# NADH-ubiquinone oxidoreductase, chain L (nuoL) in Bordetella pertussis

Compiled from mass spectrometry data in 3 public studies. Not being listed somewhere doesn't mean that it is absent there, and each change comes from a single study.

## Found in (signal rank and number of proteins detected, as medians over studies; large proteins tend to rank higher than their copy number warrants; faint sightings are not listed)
• cultured cells	rank 570 of 1500 (3 studies, 530 to 960)

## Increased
• hfq deletion vs wild type, both in iron-depleted medium, in Bordetella pertussis Tohama I cultured in Steiner-Scholte medium: 2.2x (n=4)

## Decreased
• iron-depleted vs iron-replete medium, wild type, in Bordetella pertussis Tohama I cultured in Steiner-Scholte medium: 1.9x (n=4)